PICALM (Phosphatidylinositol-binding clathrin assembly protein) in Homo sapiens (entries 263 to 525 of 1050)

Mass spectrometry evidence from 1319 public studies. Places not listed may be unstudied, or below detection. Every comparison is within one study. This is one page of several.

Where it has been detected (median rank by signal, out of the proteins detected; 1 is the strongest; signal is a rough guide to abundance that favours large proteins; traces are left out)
- A549 cells (Homo sapiens with Human adenovirus C serotype 5)  rank 1300 of 5600 (1 study)
- femoral artery  rank 1000 of 3600 (1 study)
- breast  rank 1300 of 5900 (3 studies, 1300 to 1900)
- metastatic tumor  rank 790 of 2100 (1 study)
- lung  rank 960 of 3100 (9 studies, middle half 890 to 1300)
- iPSC-derived microglia  rank 1200 of 4800 (4 studies, 600 to 1400)
- prostate tumor xenograft  rank 680 of 1500 (1 study)
- lung tumor  rank 1200 of 4700 (5 studies, 900 to 1900)
- thoracic aorta  rank 1400 of 6800 (1 study)
- SUIT-2 cells  rank 880 of 2500 (1 study)
- HFFF2 cells  rank 1400 of 6700 (1 study)
- cholangiocytes  rank 1500 of 7500 (1 study)
- iPSC-derived cardioids  rank 1200 of 4600 (1 study)
- KM12 cells  rank 1300 of 5500 (2 studies, 1000 to 1600)
- PL45 cells  rank 880 of 2500 (1 study)
- menstrual blood-derived mesenchymal stem cells  rank 640 of 1300 (1 study)
- MM6 cells  rank 1400 of 5900 (1 study)
- PNT1A cells  rank 1300 of 5300 (1 study)
- pancreatic cancer cells  rank 1400 of 6300 (3 studies, 1000 to 2500)
- epithelial cells  rank 960 of 2900 (1 study)
- transplanted colon organoids  rank 1200 of 4700 (1 study)
- mature scar  rank 680 of 1400 (1 study)
- NCI-H1568 cells  rank 1500 of 7200 (1 study)
- LNCaP cells  rank 1300 of 5000 (8 studies, middle half 1100 to 1400)
- SW1990 cells  rank 1500 of 7000 (1 study)
- embryonic stem cells  rank 1600 of 8100 (4 studies, 1300 to 3400)
- prostate cancer organoids  rank 1500 of 7100 (1 study)
- liver metastasis  rank 1500 of 7000 (1 study)
- SW1463 cells  rank 1700 of 8600 (1 study)
- bladder cancer cell lines  rank 1300 of 4900 (1 study)
- colon  rank 1200 of 4300 (8 studies, middle half 1200 to 1400)
- A673 cells  rank 1400 of 5900 (2 studies, 1400 to 1500)
- HMEC-1 cells  rank 1100 of 3300 (1 study)
- MIA PaCa-2 cells  rank 1300 of 5200 (12 studies, middle half 1200 to 1400)
- visceral adipose tissue  rank 900 of 2400 (2 studies)
- EBC-1 cells  rank 1600 of 7100 (1 study)
- sonicate fluid  rank 970 of 2700 (1 study)
- UPMM2 cells  rank 1000 of 3000 (1 study)
- gastric tumor stroma  rank 730 of 1500 (1 study)
- blood neutrophils  rank 1100 of 3800 (9 studies, middle half 1100 to 1400)
- WM239A cells  rank 1600 of 7200 (1 study)
- OV81.2 cells  rank 1600 of 7200 (1 study)
- iPSC-derived neural cells  rank 1700 of 8300 (1 study)
- COR-L24 cells  rank 1700 of 8500 (1 study)
- AC16 cells  rank 1500 of 6500 (2 studies, 1200 to 1800)
- lung microvascular endothelial cells  rank 1300 of 4600 (1 study)
- A549 cells  rank 1500 of 6200 (30 studies, middle half 1200 to 2100)
- Mono-Mac-6 cells  rank 1500 of 6000 (1 study)
- anus  rank 950 of 2600 (1 study)
- MOLM-13 cells  rank 1400 of 5800 (3 studies, 1200 to 3400)
- pelvis  rank 1400 of 5400 (1 study)
- HEL cells  rank 1400 of 5500 (1 study)
- glioblastoma cells  rank 1500 of 6400 (5 studies, 540 to 2300)
- 293T cells  rank 1400 of 5400 (2 studies, 970 to 1800)
- iPS cells  rank 1200 of 3800 (4 studies, 1100 to 2900)
- SGBS preadipocytes  rank 960 of 2600 (1 study)
- H460 cells  rank 1300 of 4800 (2 studies, 1100 to 1500)
- lung alveoli  rank 780 of 1700 (1 study)
- BT-474 cells  rank 1400 of 5800 (4 studies, 800 to 2800)
- ME-1 cells  rank 1400 of 5800 (1 study)
- ERα-CALUX cells  rank 1300 of 4700 (1 study)
- RS4;11 cells  rank 1400 of 5800 (1 study)
- leukemic stem/progenitor cells  rank 1700 of 7800 (1 study)
- Ewing sarcoma cells  rank 1600 of 7300 (1 study)
- prostate  rank 1300 of 4700 (2 studies, 890 to 1700)
- SCC61 cells  rank 1100 of 3300 (1 study)
- SNU-387 cells  rank 1500 of 6300 (2 studies, 1300 to 1700)
- cardiac microtissue  rank 1100 of 3300 (1 study)
- H4 neuroglioma cells  rank 1100 of 3500 (1 study)
- cerebellar cortex  rank 740 of 1500 (1 study)
- 451Lu cells  rank 1200 of 4000 (1 study)
- valve interstitial cells  rank 1700 of 7600 (1 study)
- pancreas  rank 1300 of 4500 (5 studies, 1200 to 1900)
- brown adipocytes  rank 1100 of 3100 (1 study)
- pelvis bone marrow  rank 1400 of 5500 (1 study)
- cultured cancer cells  rank 1800 of 8300 (1 study)
- OMM2.3 cells  rank 1100 of 3300 (1 study)
- NCI-H292 cells  rank 1500 of 6000 (1 study)
- myotubes  rank 970 of 2500 (3 studies, 560 to 1000)
- UM-UC-3 cells  rank 1200 of 4100 (2 studies, 1200 to 1300)
- Huh1 cells  rank 1500 of 5900 (2 studies, 910 to 2100)
- thyroid gland  rank 1200 of 4000 (3 studies, 920 to 1700)
- Ewing sarcoma xenograft tumors (Homo sapiens with Mus musculus)  rank 1500 of 5600 (1 study)
- WPMY-1 cells  rank 1100 of 3100 (1 study)
- frontal cortex  rank 1200 of 3900 (4 studies, 200 to 2000)
- colon goblet cells  rank 1600 of 6800 (1 study)
- skin organoid epidermis  rank 1600 of 7100 (1 study)
- A549 cells (Homo sapiens with Simian adenovirus Y25 with Severe acute respiratory syndrome coronavirus 2)  rank 1600 of 6400 (1 study)
- teratoma  rank 1200 of 3400 (1 study)
- heart left ventricle  rank 1600 of 6800 (2 studies, 1400 to 1800)
- cardiac endothelial cells  rank 1800 of 8400 (1 study)
- peripheral blood mononuclear cells  rank 1500 of 6100 (4 studies, 1200 to 2400)
- iPSC-derived cardiomyocytes  rank 1500 of 6000 (7 studies, 880 to 2100)
- diffuse intrinsic pontine glioma cells  rank 1100 of 3300 (1 study)
- CA1 region of hippocampus  rank 1400 of 5300 (1 study)
- A549 cells (Homo sapiens with Influenza B virus)  rank 1400 of 5300 (1 study)
- brain  rank 1300 of 4500 (4 studies, 160 to 1500)
- HepAD38 cells  rank 1300 of 4400 (1 study)
- A431 cells  rank 1800 of 7900 (3 studies, 1600 to 3100)
- NCI-H1650 cells  rank 1200 of 3300 (1 study)
- appendix  rank 900 of 2000 (1 study)
- UPMM3 cells  rank 1100 of 3200 (1 study)
- granulosa cells  rank 1300 of 4000 (4 studies, 860 to 1900)
- endothelial colony forming cells  rank 1800 of 8300 (1 study)
- mesangial cells  rank 1700 of 6800 (1 study)
- esophagus  rank 1100 of 2800 (6 studies, 580 to 1600)
- HUVEC-CS cells  rank 1500 of 5900 (1 study)
- HT-29 cells  rank 1700 of 7500 (5 studies, 1100 to 2500)
- left atrium  rank 1500 of 5300 (1 study)
- tumor pericytes  rank 1500 of 5600 (1 study)
- A2780 cells  rank 1700 of 7300 (3 studies, 1500 to 2300)
- A375 cells  rank 1600 of 5900 (12 studies, middle half 1300 to 1700)
- acute myeloid leukemia cells  rank 1300 of 4300 (1 study)
- SiHa cells (Homo sapiens with Human papillomavirus type 16)  rank 1300 of 3900 (1 study)
- red blood cells  rank 620 of 930 (1 study)
- pancreatic islets  rank 1400 of 4700 (3 studies, 1300 to 1600)
- NB4 cells  rank 1400 of 4900 (2 studies, 1300 to 1500)
- adipocytes  rank 1200 of 3700 (2 studies, 1200 to 1300)
- cerebral cortex  rank 1500 of 5500 (4 studies, 1400 to 2200)
- placenta  rank 820 of 1600 (3 studies, 550 to 1000)
- epidermal keratinocytes  rank 1200 of 3400 (2 studies, 620 to 1800)
- telencephalic organoids  rank 1600 of 5900 (1 study)
- NCI-H838 cells  rank 1200 of 3100 (1 study)
- N/TERT keratinocytes  rank 1400 of 4700 (1 study)
- colon mucosa  rank 1300 of 3700 (4 studies, 870 to 1400)
- 786-O cells  rank 830 of 1600 (1 study)
- honeycomb cyst airway  rank 1200 of 3500 (1 study)
- ovarian clear cell carcinoma cells  rank 1600 of 6100 (1 study)
- SK-OV-3 cells  rank 1400 of 4400 (4 studies, 1000 to 2200)
- NUGC cells  rank 980 of 2200 (1 study)
- craniopharyngioma  rank 1200 of 3600 (1 study)
- aortic valve  rank 1300 of 3800 (1 study)
- IGROV1 cells  rank 1500 of 5200 (1 study)
- Huh7 cells (Homo sapiens with MERS coronavirus)  rank 1700 of 6900 (1 study)
- peripheral blood leukemia cells  rank 1600 of 5600 (3 studies, 1500 to 1700)
- ovarian carcinoma  rank 1400 of 4400 (1 study)
- adrenal gland  rank 1700 of 6300 (3 studies, 1600 to 1900)
- EOL-1 cells  rank 1600 of 5900 (1 study)
- urinary bladder  rank 1400 of 4600 (1 study)
- iPSC-derived myoblasts  rank 1600 of 5700 (1 study)
- olfactory neuroepithelial cells  rank 1100 of 2900 (1 study)
- JHOC-5 cells  rank 1700 of 6900 (2 studies, 1500 to 2000)
- epidermis of skin equivalent  rank 1300 of 3700 (1 study)
- platelets  rank 1200 of 3100 (5 studies, 740 to 1300)
- neuroepithelial stem cells  rank 1200 of 3200 (1 study)
- liver spheroids  rank 1600 of 5900 (1 study)
- H226 cells  rank 1200 of 3100 (1 study)
- testis  rank 1600 of 5700 (1 study)
- dermal interstitial fluid  rank 760 of 1300 (1 study)
- amniotic fluid cells  rank 1100 of 2700 (1 study)
- amnion  rank 970 of 2100 (1 study)
- iris  rank 1100 of 2800 (1 study)
- liver  rank 1500 of 4700 (20 studies, middle half 1300 to 1900)
- DAOY cells  rank 1600 of 5900 (2 studies, 1400 to 1900)
- cortical organoids  rank 1500 of 4900 (4 studies, 990 to 2100)
- HSMM-C3 cells  rank 1400 of 4100 (1 study)
- skin  rank 1300 of 3600 (8 studies, middle half 1200 to 1700)
- cerebellum  rank 1300 of 3700 (5 studies, 270 to 1900)
- CD4+ T cells  rank 1900 of 7700 (3 studies, 1700 to 3100)
- A549 cells (Homo sapiens with Influenza A virus)  rank 1800 of 7100 (4 studies, 1500 to 2400)
- KM12L4a cells  rank 1600 of 5600 (1 study)
- meninges  rank 1200 of 3100 (1 study)
- OCI-AML3 cells  rank 1400 of 4300 (3 studies, 1000 to 2300)
- OCI-AML2 cells  rank 1700 of 6100 (1 study)
- Ishikawa cells  rank 1600 of 5400 (2 studies, 1300 to 1900)
- HFE cells  rank 880 of 1700 (1 study)
- SK-N-BE(2) cells  rank 1800 of 6600 (2 studies, 1500 to 2000)
- MV4-11 cells  rank 1700 of 6300 (6 studies, 840 to 2900)
- gastric cancer cell lines  rank 1900 of 7500 (1 study)
- trophoblast stem cells  rank 1600 of 5200 (2 studies, 1200 to 1900)
- brain microvascular endothelial cells  rank 1500 of 4900 (5 studies, 990 to 1800)
- SW480 and SW620 cells  rank 1300 of 3700 (1 study)
- MCF-7 cells  rank 1500 of 4600 (32 studies, middle half 1200 to 2000)
- glioma stem cells  rank 1800 of 7000 (3 studies, 1000 to 1900)
- MCF10A cells  rank 1500 of 4500 (10 studies, middle half 1100 to 2100)
- aortic endothelial cells  rank 1700 of 6100 (2 studies, 1100 to 2300)
- liver endothelial cells  rank 2000 of 8400 (1 study)
- CD4+ CAR-T cells  rank 1600 of 5100 (1 study)
- bile duct  rank 1500 of 4600 (1 study)
- lung endothelial cells  rank 2000 of 8500 (1 study)
- kidney organoids  rank 1400 of 3800 (2 studies, 1200 to 1500)
- triple-negative breast cancer cells  rank 1000 of 2300 (1 study)
- MDA-MB-415 cells  rank 1400 of 4000 (1 study)
- alveoli  rank 820 of 1400 (1 study)
- keratinocytes  rank 1400 of 4000 (5 studies, 1100 to 2200)
- MelJuSo cells  rank 1600 of 5000 (2 studies, 1400 to 1700)
- A375R cells  rank 1600 of 5600 (1 study)
- dorsolateral prefrontal cortex  rank 1200 of 2800 (1 study)
- pancreatic stellate cells  rank 1400 of 4200 (1 study)
- 22Rv1 cells  rank 1600 of 5600 (6 studies, 1100 to 2000)
- pancreatic neuroendocrine neoplasm  rank 1800 of 7000 (1 study)
- blood outgrowth endothelial cells  rank 2000 of 8300 (1 study)
- kidney endothelial cells  rank 2000 of 8500 (1 study)
- H4 cells  rank 1600 of 5100 (1 study)
- pheochromocytoma cells  rank 1300 of 3600 (1 study)
- alveolar type 2 epithelial cells  rank 1100 of 2600 (1 study)
- HFF cells infected with parasites (Toxoplasma gondii with Homo sapiens)  rank 1400 of 4000 (1 study)
- breast tumor  rank 1500 of 4400 (6 studies, 870 to 3100)
- duodenum  rank 860 of 1500 (1 study)
- ML-2 cells  rank 1700 of 5800 (1 study)
- A549-ACE2 cells  rank 1700 of 5700 (3 studies, 1400 to 2000)
- SW620 cells  rank 1800 of 6500 (5 studies, 960 to 2300)
- A549-ACE2 cells (Homo sapiens with Severe acute respiratory syndrome-related coronavirus)  rank 1700 of 5700 (1 study)
- GP2d cells  rank 1800 of 6200 (1 study)
- anterior lens capsule  rank 1700 of 5500 (1 study)
- iPSC-derived neuronal cells  rank 2000 of 7600 (1 study)
- PL-21 cells  rank 1700 of 5700 (1 study)
- U2OS cells  rank 1700 of 5400 (17 studies, middle half 1400 to 1900)
- esophageal epithelium  rank 1100 of 2500 (1 study)
- tonsil  rank 1300 of 3600 (2 studies, 1100 to 1600)
- colorectal tumor  rank 1400 of 4000 (5 studies, 830 to 2200)
- SKM-1 cells  rank 1700 of 6000 (1 study)
- pancreatic tumor stroma  rank 990 of 1900 (1 study)
- colon submucosa/wall  rank 1200 of 3000 (1 study)
- sputum  rank 1100 of 2200 (2 studies, 1000 to 1100)
- limbal epithelial stem cells  rank 1500 of 4100 (1 study)
- neuroblastoma cells  rank 1400 of 3800 (1 study)
- HT-1080 cells  rank 1600 of 5000 (5 studies, 1400 to 1900)
- rectal cancer  rank 1400 of 4000 (1 study)
- H1975 cells  rank 1200 of 3000 (1 study)
- JSQ-3 cells  rank 1300 of 3300 (1 study)
- exocrine pancreas parenchyma  rank 1100 of 2500 (1 study)
- hepatocytes  rank 1400 of 3500 (7 studies, 950 to 1800)
- peripheral blood AML blasts  rank 1700 of 5500 (1 study)
- SK-N-SH cells (Homo sapiens with Severe acute respiratory syndrome coronavirus 2)  rank 1600 of 4600 (1 study)
- HAP1 cells  rank 1900 of 7100 (11 studies, middle half 1500 to 2400)
- A431/CCKBR cells  rank 1400 of 3500 (1 study)
- A-498 cells  rank 1700 of 5300 (2 studies, 1300 to 2000)
- KG-1 cells  rank 1800 of 6000 (1 study)
- skull bone marrow  rank 1500 of 4300 (1 study)
- cultured breast cell line  rank 1900 of 6900 (1 study)
- pancreatic tumor epithelium  rank 1300 of 3200 (1 study)
- D283 Med cells  rank 2300 of 9600 (1 study)
- mature monocyte-derived dendritic cells (Homo sapiens with human herpesvirus 2)  rank 1500 of 3800 (1 study)
- embryoid bodies  rank 2000 of 7200 (1 study)
- DKFZ-BT40 cells  rank 1800 of 5600 (1 study)
- intestine  rank 1100 of 2400 (2 studies, 1000 to 1200)
- bone marrow plasma cells  rank 1600 of 4900 (2 studies, 1300 to 2000)
- differentiated neural progenitor cells  rank 1800 of 5900 (1 study)
- mobilized peripheral blood CD34+ cells  rank 2100 of 8300 (1 study)
- Mast97 cells  rank 2200 of 8700 (1 study)
- RD cells  rank 2100 of 7700 (2 studies, 2000 to 2100)
- LS180 cells  rank 2500 of 11000 (1 study)
- bronchoalveolar lavage fluid  rank 1600 of 4600 (1 study)
- melanoma tumor  rank 1200 of 2700 (1 study)
- cytotrophoblast progenitor cells  rank 1300 of 2900 (1 study)
- induced neurons  rank 1800 of 5900 (5 studies, 1600 to 3500)
- SQ20B cells  rank 1400 of 3200 (1 study)
- osteoblasts  rank 2000 of 7100 (1 study)
- gastric tumor tissue  rank 920 of 1500 (1 study)
- neural stem cells  rank 2200 of 8400 (2 studies, 1200 to 3200)
- CHLA-266 cells  rank 1300 of 2700 (1 study)
- left ventricle myocardium  rank 1300 of 2700 (2 studies, 880 to 1600)
- H1944 cells  rank 1200 of 2700 (1 study)
- bone marrow leukemic blasts  rank 1100 of 2200 (1 study)
- olfactory bulb  rank 1300 of 3000 (2 studies)
- A549-ACE2 cells (Homo sapiens with Severe acute respiratory syndrome coronavirus 2)  rank 1800 of 5700 (3 studies, 1500 to 2100)
- meibomian gland carcinoma cells  rank 1500 of 3800 (1 study)
- KURAMOCHI cells  rank 1700 of 5100 (1 study)
- H441 cells  rank 2100 of 7600 (3 studies, 1200 to 2900)
- primary hepatocytes  rank 1800 of 5400 (2 studies, 1200 to 2300)
- stem cell-derived cardiomyocyte aggregates  rank 1500 of 4000 (1 study)
- MNT-1 cells  rank 1800 of 5800 (2 studies, 1300 to 2300)